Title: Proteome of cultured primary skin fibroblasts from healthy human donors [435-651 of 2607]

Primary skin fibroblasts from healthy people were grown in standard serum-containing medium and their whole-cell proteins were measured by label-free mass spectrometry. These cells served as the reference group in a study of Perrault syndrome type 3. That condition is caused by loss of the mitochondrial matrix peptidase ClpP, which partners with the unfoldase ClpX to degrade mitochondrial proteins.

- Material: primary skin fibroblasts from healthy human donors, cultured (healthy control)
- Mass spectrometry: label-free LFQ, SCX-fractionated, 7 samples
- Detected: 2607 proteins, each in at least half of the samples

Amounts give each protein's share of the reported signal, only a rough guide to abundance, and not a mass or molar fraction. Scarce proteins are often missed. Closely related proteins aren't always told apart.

USP5 (Ubiquitin carboxyl-terminal hydrolase 5): 0.042%; ACBD3 (Golgi resident protein GCP60): 0.041%; PSMB6 (Proteasome subunit beta type-6): 0.041%; ALDH7A1 (Alpha-aminoadipic semialdehyde dehydrogenase): 0.041%; STOML2 (Stomatin-like protein 2, mitochondrial): 0.041%; CAVIN3 (Caveolae-associated protein 3): 0.041%; DDAH1 (N(G),N(G)-dimethylarginine dimethylaminohydrolase 1): 0.041%; SNX2 (Sorting nexin-2): 0.041%; H1-5 (Histone H1.5): 0.041%; LRRFIP1 (Leucine-rich repeat flightless-interacting protein 1): 0.04%.
RPL28 (Large ribosomal subunit protein eL28): 0.04%; PSMB1 (Proteasome subunit beta type-1): 0.04%; TPM4 (Tropomyosin alpha-4 chain): 0.04%; ALDH1L2 (Mitochondrial 10-formyltetrahydrofolate dehydrogenase): 0.04%; SRPRB (Signal recognition particle receptor subunit beta): 0.04%; AHSA1 (Activator of 90 kDa heat shock protein ATPase homolog 1): 0.04%; AGFG1 (Arf-GAP domain and FG repeat-containing protein 1): 0.039%; SEC13 (Protein SEC13 homolog): 0.039%, found in 6 of 7; SCP2 (Sterol carrier protein 2): 0.039%; AP2A1 (AP-2 complex subunit alpha-1): 0.039%.
ARPC4 (Actin-related protein 2/3 complex subunit 4): 0.039%; BASP1 (Brain acid soluble protein 1): 0.039%; NIBAN2 (Protein Niban 2): 0.039%; SLC25A5 (ADP/ATP translocase 2): 0.039%; TMED9 (Transmembrane emp24 domain-containing protein 9): 0.038%; CBR1 (Carbonyl reductase [NADPH] 1): 0.038%; CAPZA2 (F-actin-capping protein subunit alpha-2): 0.038%; PFN2 (Profilin-2): 0.038%; GART (Trifunctional purine biosynthetic protein adenosine-3): 0.038%; CAST (Calpastatin): 0.038%.
UFD1 (Ubiquitin recognition factor in ER-associated degradation protein 1): 0.038%; HK1 (Hexokinase-1): 0.038%; ALDOC (Fructose-bisphosphate aldolase C): 0.038%; PSMC1 (26S proteasome regulatory subunit 4): 0.037%; TMX3 (Protein disulfide-isomerase TMX3): 0.037%; RAB10 (Ras-related protein Rab-10): 0.037%; CS (Citrate synthase, mitochondrial): 0.037%; LONP1 (Lon protease homolog, mitochondrial): 0.037%; KTN1 (Kinectin): 0.037%; RAB3B (Ras-related protein Rab-3B): 0.037%.
PALLD (Palladin): 0.037%; SLC1A5 (Neutral amino acid transporter B(0)): 0.037%; IMMT (MICOS complex subunit MIC60): 0.037%; SLC7A5 (Large neutral amino acids transporter small subunit 1): 0.037%; UBAP2L (Ubiquitin-associated protein 2-like): 0.036%; RAB5C (Ras-related protein Rab-5C): 0.036%; EIF4A2 (Eukaryotic initiation factor 4A-II): 0.036%; GORASP2 (Golgi reassembly-stacking protein 2): 0.036%; PTGIS (Prostacyclin synthase): 0.036%; SEC61A1/SEC61A2 (Protein transport protein Sec61 subunit alpha isoform 1): 0.036%.
CSE1L (Exportin-2): 0.036%; PCNA (Proliferating cell nuclear antigen): 0.036%; COL12A1 (Collagen alpha-1(XII) chain): 0.036%; KHSRP (Far upstream element-binding protein 2): 0.036%; EHD1 (EH domain-containing protein 1): 0.036%; ELOC (Elongin-C): 0.036%; RARS1 (Arginine--tRNA ligase, cytoplasmic): 0.035%; AP3B1 (AP-3 complex subunit beta-1): 0.035%; IPO7 (Importin-7): 0.035%; MYLK (Myosin light chain kinase, smooth muscle): 0.035%.
ST13/ST13P4/ST13P5 (Hsc70-interacting protein): 0.034%; FAM120A (Constitutive coactivator of PPAR-gamma-like protein 1): 0.034%; CTNNA1 (Catenin alpha-1): 0.034%; VPS26A (Vacuolar protein sorting-associated protein 26A): 0.034%; FHL2 (Four and a half LIM domains protein 2): 0.034%; ATP5F1C (ATP synthase F(1) complex subunit gamma, mitochondrial): 0.034%; ALDH2 (Aldehyde dehydrogenase, mitochondrial): 0.034%; ALDH1A3 (Retinaldehyde dehydrogenase 3): 0.033%; NME1 (Nucleoside diphosphate kinase A): 0.033%; MACF1 (Microtubule-actin cross-linking factor 1, isoforms 1/2/3/4/5): 0.033%.
SBDS (Ribosome maturation protein SBDS): 0.033%; EIF3I (Eukaryotic translation initiation factor 3 subunit I): 0.033%; VPS29 (Vacuolar protein sorting-associated protein 29): 0.033%; IDH1 (Isocitrate dehydrogenase [NADP] cytoplasmic): 0.033%; TARS1 (Threonine--tRNA ligase 1, cytoplasmic): 0.033%; ENO2 (Gamma-enolase): 0.033%; LRRC47 (Leucine-rich repeat-containing protein 47): 0.033%; LIMA1 (LIM domain and actin-binding protein 1): 0.033%; EPB41L2 (Band 4.1-like protein 2): 0.033%; SLC16A3 (Monocarboxylate transporter 4): 0.033%.
PSMA3 (Proteasome subunit alpha type-3): 0.033%; SNX9 (Sorting nexin-9): 0.032%; UCHL1 (Ubiquitin carboxyl-terminal hydrolase isozyme L1): 0.032%; OXSR1 (Serine/threonine-protein kinase OSR1): 0.032%; RPS12 (Small ribosomal subunit protein eS12): 0.032%; DDAH2 (Putative hydrolase DDAH2): 0.032%; PSMD13 (26S proteasome non-ATPase regulatory subunit 13): 0.032%; FKBP4 (Peptidyl-prolyl cis-trans isomerase FKBP4): 0.032%; SEC22B (Vesicle-trafficking protein SEC22b): 0.032%; COLGALT1 (Procollagen galactosyltransferase 1): 0.032%.
ANXA7 (Annexin A7): 0.032%; PARVA (Alpha-parvin): 0.032%; HIBADH (3-hydroxyisobutyrate dehydrogenase, mitochondrial): 0.032%; LUC7L2 (Putative RNA-binding protein Luc7-like 2): 0.032%; NDRG1 (Protein NDRG1): 0.031%; SRP54 (Signal recognition particle subunit SRP54): 0.031%; ITGAV (Integrin alpha-V): 0.031%; SRPRA (Signal recognition particle receptor subunit alpha): 0.031%; MAGED2 (Melanoma-associated antigen D2): 0.031%; HLA-A (HLA class I histocompatibility antigen, A alpha chain): 0.031%.
UAP1 (UDP-N-acetylhexosamine pyrophosphorylase): 0.031%; IARS1 (Isoleucine--tRNA ligase, cytoplasmic): 0.031%; HSPH1 (Heat shock protein 105 kDa): 0.031%; PSMA1 (Proteasome subunit alpha type-1): 0.031%; SSR4 (Translocon-associated protein subunit delta): 0.031%; AK1 (Adenylate kinase isoenzyme 1): 0.031%; HERC4 (Probable E3 ubiquitin-protein ligase HERC4): 0.03%; HNRNPM (Heterogeneous nuclear ribonucleoprotein M): 0.03%; NSFL1C (NSFL1 cofactor p47): 0.03%; PYGB (Glycogen phosphorylase, brain form): 0.03%.
SLIT3 (Slit homolog 3 protein): 0.03%, found in 6 of 7; SERPINB1 (Leukocyte elastase inhibitor): 0.03%; APEH (Acylamino-acid-releasing enzyme): 0.03%; AP1B1 (AP-1 complex subunit beta-1): 0.03%; EPHX1 (Epoxide hydrolase 1): 0.03%; GSS (Glutathione synthetase): 0.03%; FTH1 (Ferritin heavy chain): 0.03%; UBR4 (E3 ubiquitin-protein ligase UBR4): 0.03%; CYB5A (Cytochrome b5): 0.03%; PRMT1 (Protein arginine N-methyltransferase 1): 0.029%.
FARSA (Phenylalanine--tRNA ligase alpha subunit): 0.029%; PPP1R12A (Protein phosphatase 1 regulatory subunit 12A): 0.029%; RAB7A (Ras-related protein Rab-7a): 0.029%; EIF5 (Eukaryotic translation initiation factor 5): 0.029%; PSPH (Phosphoserine phosphatase): 0.029%; IDH2 (Isocitrate dehydrogenase [NADP], mitochondrial): 0.029%; LARS1 (Leucine--tRNA ligase, cytoplasmic): 0.029%; INF2 (Inverted formin-2): 0.029%; FKBP3 (Peptidyl-prolyl cis-trans isomerase FKBP3): 0.029%; SPCS2 (Signal peptidase complex subunit 2): 0.029%.
PRKAA1 (5'-AMP-activated protein kinase catalytic subunit alpha-1): 0.029%; XPOT (Exportin-T): 0.029%; ILF2 (Interleukin enhancer-binding factor 2): 0.029%; LTA4H (Leukotriene A-4 hydrolase): 0.029%; PRKDC (DNA-dependent protein kinase catalytic subunit): 0.029%; ALDH18A1 (Delta-1-pyrroline-5-carboxylate synthase): 0.029%; SPTAN1 (Spectrin alpha chain, non-erythrocytic 1): 0.028%; EIF3L (Eukaryotic translation initiation factor 3 subunit L): 0.028%; DCTN1 (Dynactin subunit 1): 0.028%; DECR1 (2,4-dienoyl-CoA reductase [(3E)-enoyl-CoA-producing], mitochondrial): 0.028%.
PFKL (ATP-dependent 6-phosphofructokinase, liver type): 0.028%; NMT1 (Glycylpeptide N-tetradecanoyltransferase 1): 0.028%; ECHS1 (Enoyl-CoA hydratase, mitochondrial): 0.028%; DNAJA1 (DnaJ homolog subfamily A member 1): 0.028%; CSRP1 (Cysteine and glycine-rich protein 1): 0.028%; ARHGAP1 (Rho GTPase-activating protein 1): 0.028%; ALDH1B1 (Aldehyde dehydrogenase X, mitochondrial): 0.028%; CNDP2 (Cytosolic non-specific dipeptidase): 0.028%; SEL1L (Protein sel-1 homolog 1): 0.028%; RUVBL1 (RuvB-like 1): 0.028%.
QDPR (Dihydropteridine reductase): 0.028%; EIF3F (Eukaryotic translation initiation factor 3 subunit F): 0.028%; GCN1 (Stalled ribosome sensor GCN1): 0.027%; COL5A1 (Collagen alpha-1(V) chain): 0.027%; GLRX3 (Glutaredoxin-3): 0.027%; CSTB (Cystatin-B): 0.027%; AIFM1 (Apoptosis-inducing factor 1, mitochondrial): 0.027%; PCK2 (Phosphoenolpyruvate carboxykinase [GTP], mitochondrial): 0.027%; IGF2BP2 (Insulin-like growth factor 2 mRNA-binding protein 2): 0.027%; ACSL3 (Fatty acid CoA ligase Acsl3): 0.027%.
SRI (Sorcin): 0.027%; CAMK2D (Calcium/calmodulin-dependent protein kinase type II subunit delta): 0.027%; TXNDC17 (Thioredoxin domain-containing protein 17): 0.027%; MYH10 (Myosin-10): 0.027%; FUBP1 (Far upstream element-binding protein 1): 0.027%; SEPTIN7 (Septin-7): 0.027%; YKT6 (Synaptobrevin homolog YKT6): 0.027%; MAPK1 (Mitogen-activated protein kinase 1): 0.027%; EIF3J (Eukaryotic translation initiation factor 3 subunit J): 0.027%; SFXN3 (Sideroflexin-3): 0.026%.
RAB14 (Ras-related protein Rab-14): 0.026%; HMGB2 (High mobility group protein B2): 0.026%; ATL3 (Atlastin-3): 0.026%; PGLS (6-phosphogluconolactonase): 0.026%; MAP2K2 (Dual specificity mitogen-activated protein kinase kinase 2): 0.026%; PSMA4 (Proteasome subunit alpha type-4): 0.026%; SDF4 (45 kDa calcium-binding protein): 0.026%; NAP1L1 (Nucleosome assembly protein 1-like 1): 0.026%; UBE2L3 (Ubiquitin-conjugating enzyme E2 L3): 0.026%; CTNNB1 (Catenin beta-1): 0.026%.
APPL2 (DCC-interacting protein 13-beta): 0.026%; COPZ2 (Coatomer subunit zeta-2): 0.026%; ASS1 (Argininosuccinate synthase): 0.026%; FARSB (Phenylalanine--tRNA ligase beta subunit): 0.026%; PSMA2 (Proteasome subunit alpha type-2): 0.026%; XPNPEP1 (Xaa-Pro aminopeptidase 1): 0.026%; PSMB5 (Proteasome subunit beta type-5): 0.026%; POR (NADPH--cytochrome P450 reductase): 0.026%; PSMD1 (26S proteasome non-ATPase regulatory subunit 1): 0.026%; SGCD (Delta-sarcoglycan): 0.026%.
BTF3 (Transcription factor BTF3): 0.026%; DBNL (Drebrin-like protein): 0.026%; PDGFRB (Platelet-derived growth factor receptor beta): 0.026%; GSR (Glutathione reductase, mitochondrial): 0.026%; RPS27L (Ribosomal protein eS27-like): 0.026%; PGRMC1 (Membrane-associated progesterone receptor component 1): 0.026%; UPF1 (Regulator of nonsense transcripts 1): 0.025%; UBE2K (Ubiquitin-conjugating enzyme E2 K): 0.025%; PEPD (Xaa-Pro dipeptidase): 0.025%; PRUNE2 (Protein prune homolog 2): 0.025%, found in 4 of 7.
UQCRC2 (Cytochrome b-c1 complex subunit 2, mitochondrial): 0.025%; NAMPT (Nicotinamide phosphoribosyltransferase): 0.025%; DAD1 (Dolichyl-diphosphooligosaccharide--protein glycosyltransferase subunit DAD1): 0.025%; HNRNPA0 (Heterogeneous nuclear ribonucleoprotein A0): 0.025%; MAVS (Mitochondrial antiviral-signaling protein): 0.025%; PDLIM1 (PDZ and LIM domain protein 1): 0.025%; LRPPRC (Leucine-rich PPR motif-containing protein, mitochondrial): 0.025%; HARS1 (Histidine--tRNA ligase, cytoplasmic): 0.025%; PLOD1 (Procollagen-lysine,2-oxoglutarate 5-dioxygenase 1): 0.025%; PCMT1 (Protein-L-isoaspartate(D-aspartate) O-methyltransferase): 0.025%.
TWF2 (Twinfilin-2): 0.024%; LAP3 (Cytosol aminopeptidase): 0.024%; PTK7 (Inactive tyrosine-protein kinase 7): 0.024%; METAP2 (Methionine aminopeptidase 2): 0.024%; PDLIM7 (PDZ and LIM domain protein 7): 0.024%; BLVRB (Flavin reductase (NADPH)): 0.024%; CTNND1 (Catenin delta-1): 0.024%.